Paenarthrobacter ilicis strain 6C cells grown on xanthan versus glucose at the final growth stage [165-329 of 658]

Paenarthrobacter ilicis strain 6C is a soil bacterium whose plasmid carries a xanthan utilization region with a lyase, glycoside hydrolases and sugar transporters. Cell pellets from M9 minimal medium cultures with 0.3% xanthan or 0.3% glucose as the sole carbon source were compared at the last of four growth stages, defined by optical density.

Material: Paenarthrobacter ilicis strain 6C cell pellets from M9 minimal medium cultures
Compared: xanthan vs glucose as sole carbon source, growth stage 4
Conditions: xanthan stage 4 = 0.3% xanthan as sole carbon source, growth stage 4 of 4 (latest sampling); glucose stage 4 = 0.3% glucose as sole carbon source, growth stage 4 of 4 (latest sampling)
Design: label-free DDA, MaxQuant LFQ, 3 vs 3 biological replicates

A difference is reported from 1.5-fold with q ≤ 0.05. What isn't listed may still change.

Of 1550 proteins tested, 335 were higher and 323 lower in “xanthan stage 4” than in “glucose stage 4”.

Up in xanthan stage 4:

| id | name | fold | replicates agreeing |
| --- | --- | --- | --- |
| chromosome_prot_GMCHHGAN_001052_1027[loc | exodeoxyribonuclease III | 3.6x | 3/3 |
| chromosome_prot_GMCHHGAN_001143_1117[loc | AAA family ATPase | 3.6x | 3/3 |
| chromosome_prot_GMCHHGAN_003318_3249[loc | sugar phosphate isomerase/epimerase family protein | 3.5x | 3/3 |
| chromosome_prot_GMCHHGAN_003634_3559[loc | DUF2277 domain-containing protein | 3.5x | 3/3 |
| chromosome_prot_GMCHHGAN_001318_1288[loc | CoA transferase subunit A | 3.3x | 3/3 |
| chromosome_prot_GMCHHGAN_000127_121[locu | HhH-GPD-type base excision DNA repair protein | 3.3x | 3/3 |
| chromosome_prot_GMCHHGAN_000279_269[locu | 1-phosphofructokinase family hexose kinase | 3.3x | 3/3 |
| chromosome_prot_GMCHHGAN_000497_484[locu | ABC transporter substrate-binding protein | 3.3x | 3/3 |
| chromosome_prot_GMCHHGAN_003548_3473[loc | 4-hydroxybenzoate 3-monooxygenase | 3.3x | 3/3 |
| pPANIL_6C_prot_GMCHHGAN_003853_3777[locu | substrate-binding domain-containing protein | 3.3x | 3/3 |
| chromosome_prot_GMCHHGAN_003475_3400[loc | hypothetical protein | 3.3x | 2/2 |
| chromosome_prot_GMCHHGAN_000070_67[locus | DUF2630 family protein | 3.2x | 3/3 |
| chromosome_prot_GMCHHGAN_002117_2071[loc | DsbA family protein | 3.2x | 3/3 |
| chromosome_prot_GMCHHGAN_000464_451[locu | sugar phosphate isomerase/epimerase family protein | 3.1x | 3/3 |
| chromosome_prot_GMCHHGAN_001348_1318[loc | nucleoside deaminase | 3.1x | 3/3 |
| chromosome_prot_GMCHHGAN_002592_2531[loc | universal stress protein | 3.1x | 3/3 |
| chromosome_prot_GMCHHGAN_000284_274[locu | DUF4287 domain-containing protein | 3.1x | 3/3 |
| murQ | N-acetylmuramic acid 6-phosphate etherase | 3x | 3/3 |
| chromosome_prot_GMCHHGAN_000251_241[locu | hypothetical protein | 3x | 3/3 |
| glpK | glycerol kinase GlpK | 3x | 3/3 |
| chromosome_prot_GMCHHGAN_002413_2354[loc | NAD-glutamate dehydrogenase | 3x | 3/3 |
| mihF | integration host factor, actinobacterial type | 2.9x | 3/3 |
| chromosome_prot_GMCHHGAN_003195_3127[loc | VOC family protein | 2.9x | 3/3 |
| chromosome_prot_GMCHHGAN_002804_2737[loc | hypothetical protein | 2.9x | 3/3 |
| pPANIL_6C_prot_GMCHHGAN_003813_3737[locu | hypothetical protein | 2.8x | 3/3 |
| chromosome_prot_GMCHHGAN_000147_138[locu | VOC family protein | 2.8x | 3/3 |
| chromosome_prot_GMCHHGAN_003315_3246[loc | LacI family DNA-binding transcriptional regulator | 2.8x | 3/3 |
| nadD | nicotinate-nucleotide adenylyltransferase | 2.7x | 3/3 |
| chromosome_prot_GMCHHGAN_003519_3444[loc | alpha/beta fold hydrolase | 2.7x | 3/3 |
| chromosome_prot_GMCHHGAN_002692_2630[loc | acetyl-CoA C-acetyltransferase | 2.7x | 3/3 |
| chromosome_prot_GMCHHGAN_003544_3469[loc | glutamate decarboxylase | 2.7x | 3/3 |
| dhaL | dihydroxyacetone kinase subunit DhaL | 2.7x | 3/3 |
| chromosome_prot_GMCHHGAN_002749_2686[loc | SDR family oxidoreductase | 2.7x | 3/3 |
| chromosome_prot_GMCHHGAN_002261_2204[loc | DUF1684 domain-containing protein | 2.7x | 3/3 |
| chromosome_prot_GMCHHGAN_000768_745[locu | ABC transporter ATP-binding protein | 2.7x | 3/3 |
| chromosome_prot_GMCHHGAN_000213_203[locu | VOC family protein | 2.6x | 3/3 |
| chromosome_prot_GMCHHGAN_001259_1232[loc | bifunctional o-acetylhomoserine/o-acetylserine sulfhydrylase | 2.6x | 3/3 |
| chromosome_prot_GMCHHGAN_000042_39[locus | flavin monoamine oxidase family protein | 2.6x | 3/3 |
| chromosome_prot_GMCHHGAN_000518_505[locu | TetR/AcrR family transcriptional regulator | 2.6x | 3/3 |
| chromosome_prot_GMCHHGAN_000644_629[locu | hypothetical protein | 2.6x | 3/3 |
| chromosome_prot_GMCHHGAN_002456_2397[loc | PspA/IM30 family protein | 2.6x | 3/3 |
| chromosome_prot_GMCHHGAN_002961_2894[loc | ABC transporter substrate-binding protein | 2.6x | 3/3 |
| chromosome_prot_GMCHHGAN_001145_1119[loc | transglycosylase family protein | 2.6x | 3/3 |
| chromosome_prot_GMCHHGAN_002811_2744[loc | aldehyde dehydrogenase family protein | 2.6x | 3/3 |
| chromosome_prot_GMCHHGAN_002231_2177[loc | MBL fold metallo-hydrolase | 2.5x | 3/3 |
| chromosome_prot_GMCHHGAN_000074_71[locus | dihydrofolate reductase family protein | 2.5x | 3/3 |
| chromosome_prot_GMCHHGAN_000621_606[locu | SRPBCC domain-containing protein | 2.5x | 3/3 |
| chromosome_prot_GMCHHGAN_003635_3560[loc | WXG100 family type VII secretion target | 2.5x | 3/3 |
| chromosome_prot_GMCHHGAN_000275_265[locu | DNA starvation/stationary phase protection protein | 2.5x | 3/3 |
| chromosome_prot_GMCHHGAN_001440_1407[loc | NUDIX domain-containing protein | 2.5x | 3/3 |
| chromosome_prot_GMCHHGAN_000953_928[locu | CsbD family protein | 2.5x | 3/3 |
| chromosome_prot_GMCHHGAN_000605_590[locu | ABC transporter substrate-binding protein | 2.5x | 3/3 |
| chromosome_prot_GMCHHGAN_002446_2387[loc | tRNA (cytidine(34)-2-O)-methyltransferase | 2.4x | 3/3 |
| chromosome_prot_GMCHHGAN_000716_697[locu | aldo/keto reductase | 2.4x | 3/3 |
| chromosome_prot_GMCHHGAN_002971_2904[loc | 5-dehydro-4-deoxyglucarate dehydratase | 2.4x | 3/3 |
| chromosome_prot_GMCHHGAN_002578_2517[loc | pirin family protein | 2.4x | 3/3 |
| chromosome_prot_GMCHHGAN_002693_2631[loc | aminoacyl-tRNA deacylase | 2.4x | 3/3 |
| chromosome_prot_GMCHHGAN_003611_3536[loc | WD40/YVTN/BNR-like repeat-containing protein | 2.4x | 3/3 |
| chromosome_prot_GMCHHGAN_000338_328[locu | MTH1187 family thiamine-binding protein | 2.4x | 3/3 |
| chromosome_prot_GMCHHGAN_001751_1708[loc | response regulator | 2.4x | 3/3 |
| sufU | Fe-S cluster assembly sulfur transfer protein SufU | 2.4x | 3/3 |
| chromosome_prot_GMCHHGAN_001894_1851[loc | biotin/lipoate A/B protein ligase family protein | 2.4x | 3/3 |
| chromosome_prot_GMCHHGAN_003470_3395[loc | ATP-dependent DNA ligase | 2.4x | 3/3 |
| chromosome_prot_GMCHHGAN_001498_1464[loc | YggS family pyridoxal phosphate-dependent enzyme | 2.3x | 3/3 |
| chromosome_prot_GMCHHGAN_001694_1651[loc | family 78 glycoside hydrolase catalytic domain | 2.3x | 3/3 |
| pPANIL_6C_prot_GMCHHGAN_003834_3758[locu | hypothetical protein | 2.3x | 3/3 |
| chromosome_prot_GMCHHGAN_000104_101[locu | hypothetical protein | 2.3x | 3/3 |
| chromosome_prot_GMCHHGAN_000680_664[locu | histidine phosphatase family protein | 2.3x | 3/3 |
| chromosome_prot_GMCHHGAN_000956_931[locu | hypothetical protein | 2.3x | 3/3 |
| chromosome_prot_GMCHHGAN_002831_2764[loc | phosphoadenylyl-sulfate reductase | 2.3x | 3/3 |
| chromosome_prot_GMCHHGAN_002713_2650[loc | ankyrin repeat domain-containing protein | 2.3x | 3/3 |
| chromosome_prot_GMCHHGAN_002608_2546[loc | PTS sugar transporter subunit IIA | 2.3x | 3/3 |

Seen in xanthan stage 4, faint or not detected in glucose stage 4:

| gene or accession | description | replicates detected |
| --- | --- | --- |
| chromosome_prot_GMCHHGAN_000369_359[locu | NlpC/P60 family protein | 3/3 |
| chromosome_prot_GMCHHGAN_001615_1580[loc | acetyl-CoA C-acyltransferase | 3/3 |
| chromosome_prot_GMCHHGAN_001069_1044[loc | NADP-dependent oxidoreductase | 3/3 |
| chromosome_prot_GMCHHGAN_001184_1157[loc | LacI family DNA-binding transcriptional regulator | 3/3 |
| chromosome_prot_GMCHHGAN_003077_3009[loc | DUF1992 domain-containing protein | 3/3 |
| chromosome_prot_GMCHHGAN_000592_577[locu | response regulator | 3/3 |
| truB | tRNA pseudouridine(55) synthase TruB | 3/3 |
| chromosome_prot_GMCHHGAN_002061_2017[loc | M3 family metallopeptidase | 3/3 |
| mnmA | tRNA 2-thiouridine(34) synthase MnmA | 3/3 |
| chromosome_prot_GMCHHGAN_001805_1762[loc | TetR/AcrR family transcriptional regulator C-terminal domain-containing protein | 3/3 |
| chromosome_prot_GMCHHGAN_003241_3173[loc | primary-amine oxidase | 3/3 |
| chromosome_prot_GMCHHGAN_002156_2105[loc | FCD domain-containing protein | 3/3 |
| chromosome_prot_GMCHHGAN_001719_1676[loc | DUF1852 domain-containing protein | 3/3 |

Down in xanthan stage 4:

| gene or accession | description | fold | replicates agreeing |
| --- | --- | --- | --- |
| epsC | serine O-acetyltransferase EpsC | 3.2x | 3/3 |
| glnA | type I glutamate--ammonia ligase | 3.2x | 3/3 |
| mmsA | multiple monosaccharide ABC transporter ATP-binding protein | 3.2x | 3/3 |
| chromosome_prot_GMCHHGAN_000910_885[locu | SpaH/EbpB family LPXTG-anchored major pilin | 3.2x | 3/3 |
| chromosome_prot_GMCHHGAN_002322_2265[loc | F0F1 ATP synthase subunit gamma | 3.1x | 3/3 |
| chromosome_prot_GMCHHGAN_003446_3371[loc | FG-GAP-like repeat-containing protein | 3.1x | 3/3 |
| chromosome_prot_GMCHHGAN_000973_948[locu | glycosidase | 3.1x | 3/3 |
| chromosome_prot_GMCHHGAN_002921_2854[loc | 3-hydroxyacyl-CoA dehydrogenase family protein | 3x | 3/3 |
| chromosome_prot_GMCHHGAN_000890_866[locu | hypothetical protein | 3x | 3/3 |
| chromosome_prot_GMCHHGAN_000891_867[locu | hypothetical protein | 3x | 3/3 |
| rpsH | 30S ribosomal protein S8 | 2.9x | 3/3 |
| rpsC | 30S ribosomal protein S3 | 2.9x | 3/3 |
| rpsS | 30S ribosomal protein S19 | 2.9x | 3/3 |
| chromosome_prot_GMCHHGAN_000330_320[locu | hypothetical protein | 2.9x | 3/3 |
| rplR | 50S ribosomal protein L18 | 2.9x | 3/3 |
| rpsM | 30S ribosomal protein S13 | 2.9x | 3/3 |
| rpmB | 50S ribosomal protein L28 | 2.9x | 3/3 |
| nadC | carboxylating nicotinate-nucleotide diphosphorylase | 2.8x | 3/3 |
| chromosome_prot_GMCHHGAN_001664_1622[loc | response regulator | 2.8x | 3/3 |
| chromosome_prot_GMCHHGAN_001454_1421[loc | pseudouridine synthase | 2.8x | 3/3 |
| secY | preprotein translocase subunit SecY | 2.8x | 2/2 |
| chromosome_prot_GMCHHGAN_001446_1413[loc | MmgE/PrpD family protein | 2.8x | 3/3 |
| chromosome_prot_GMCHHGAN_002240_2186[loc | FtsX-like permease family protein | 2.8x | 3/3 |
| thrC | threonine synthase | 2.7x | 3/3 |
| chromosome_prot_GMCHHGAN_002536_2475[loc | amino acid ABC transporter ATP-binding protein | 2.7x | 3/3 |
| rplB | 50S ribosomal protein L2 | 2.7x | 3/3 |
| rpsK | 30S ribosomal protein S11 | 2.7x | 3/3 |
| chromosome_prot_GMCHHGAN_002307_2250[loc | ABC transporter ATP-binding protein | 2.7x | 3/3 |
| aztD | zinc metallochaperone AztD | 2.7x | 2/2 |
| chromosome_prot_GMCHHGAN_002552_2491[loc | ABC transporter ATP-binding protein | 2.7x | 3/3 |
| idi | isopentenyl-diphosphate Delta-isomerase | 2.6x | 3/3 |
| chromosome_prot_GMCHHGAN_001287_1258[loc | glycosyltransferase | 2.6x | 3/3 |
| chromosome_prot_GMCHHGAN_003322_3253[loc | ROK family protein | 2.6x | 3/3 |
| rplS | 50S ribosomal protein L19 | 2.6x | 3/3 |
| chromosome_prot_GMCHHGAN_002922_2855[loc | enoyl-CoA hydratase/isomerase family protein | 2.6x | 3/3 |
| chromosome_prot_GMCHHGAN_001031_1006[loc | substrate-binding domain-containing protein | 2.5x | 3/3 |
| nrdE | class 1b ribonucleoside-diphosphate reductase subunit alpha | 2.5x | 3/3 |
| rpsG | 30S ribosomal protein S7 | 2.5x | 3/3 |
| dnaJ | molecular chaperone DnaJ | 2.5x | 3/3 |
| chromosome_prot_GMCHHGAN_001899_1856[loc | transglutaminase N-terminal domain-containing protein | 2.5x | 3/3 |
| rplP | 50S ribosomal protein L16 | 2.5x | 3/3 |
| mscL | large conductance mechanosensitive channel protein MscL | 2.5x | 3/3 |
| chromosome_prot_GMCHHGAN_002046_2002[loc | peptidylprolyl isomerase | 2.5x | 3/3 |
| rplU | 50S ribosomal protein L21 | 2.5x | 3/3 |
| rplQ | 50S ribosomal protein L17 | 2.4x | 3/3 |
| chromosome_prot_GMCHHGAN_002049_2005[loc | bifunctional (p)ppGpp synthetase/guanosine-3,5-bis(diphosphate) 3-pyrophosphohydrolase | 2.4x | 3/3 |
| chromosome_prot_GMCHHGAN_001126_1100[loc | DUF5719 family protein | 2.4x | 3/3 |
| chromosome_prot_GMCHHGAN_003138_3070[loc | hydroxypyruvate isomerase family protein | 2.4x | 3/3 |
| allB | allantoinase AllB | 2.4x | 3/3 |
| chromosome_prot_GMCHHGAN_003426_3351[loc | DUF4383 domain-containing protein | 2.4x | 2/2 |
| chromosome_prot_GMCHHGAN_001085_1060[loc | FAD-dependent oxidoreductase | 2.4x | 3/3 |
| chromosome_prot_GMCHHGAN_001567_1532[loc | DUF4191 domain-containing protein | 2.4x | 3/3 |
| atpA | F0F1 ATP synthase subunit alpha | 2.4x | 3/3 |
| chromosome_prot_GMCHHGAN_002331_2274[loc | glycosyltransferase | 2.4x | 3/3 |
| chromosome_prot_GMCHHGAN_001941_1897[loc | FKBP-type peptidyl-prolyl cis-trans isomerase | 2.3x | 3/3 |
| chromosome_prot_GMCHHGAN_002438_2379[loc | ABC transporter substrate-binding protein | 2.3x | 3/3 |
| rsmG | 16S rRNA (guanine(527)-N(7))-methyltransferase RsmG | 2.3x | 3/3 |
| chromosome_prot_GMCHHGAN_001334_1304[loc | hypothetical protein | 2.3x | 3/3 |
| rplV | 50S ribosomal protein L22 | 2.3x | 3/3 |
| chromosome_prot_GMCHHGAN_000407_394[locu | carbohydrate ABC transporter permease | 2.3x | 3/3 |
| chromosome_prot_GMCHHGAN_002636_2574[loc | inositol-3-phosphate synthase | 2.3x | 3/3 |
| rplW | 50S ribosomal protein L23 | 2.3x | 3/3 |
| atpD | F0F1 ATP synthase subunit beta | 2.3x | 3/3 |
| rpmH | 50S ribosomal protein L34 | 2.3x | 3/3 |
| rplO | 50S ribosomal protein L15 | 2.3x | 3/3 |
| infA | translation initiation factor IF-1 | 2.3x | 3/3 |
| glyA | serine hydroxymethyltransferase | 2.3x | 3/3 |
| chromosome_prot_GMCHHGAN_002546_2485[loc | citrate synthase | 2.2x | 3/3 |
| chromosome_prot_GMCHHGAN_000590_575[locu | Bug family tripartite tricarboxylate transporter substrate binding protein | 2.2x | 3/3 |
| chromosome_prot_GMCHHGAN_002111_2065[loc | folylpolyglutamate synthase/dihydrofolate synthase family protein | 2.2x | 3/3 |
| rplF | 50S ribosomal protein L6 | 2.2x | 3/3 |

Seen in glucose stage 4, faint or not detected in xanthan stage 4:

| gene or accession | name | replicates detected |
| --- | --- | --- |
| chromosome_prot_GMCHHGAN_003072_3004[loc | transglycosylase domain-containing protein | 3/3 |
| chromosome_prot_GMCHHGAN_001868_1825[loc | ABC transporter ATP-binding protein | 3/3 |
| chromosome_prot_GMCHHGAN_000860_836[locu | siderophore-interacting protein | 3/3 |
| chromosome_prot_GMCHHGAN_001599_1564[loc | DUF3093 domain-containing protein | 3/3 |
| chromosome_prot_GMCHHGAN_002874_2807[loc | FkbM family methyltransferase | 3/3 |
| chromosome_prot_GMCHHGAN_002761_2697[loc | hypothetical protein | 3/3 |
| chromosome_prot_GMCHHGAN_003388_3313[loc | ATP-binding protein | 3/3 |
| chromosome_prot_GMCHHGAN_001124_1098[loc | WhiB family transcriptional regulator | 3/3 |
| cycA | D-serine/D-alanine/glycine transporter | 3/3 |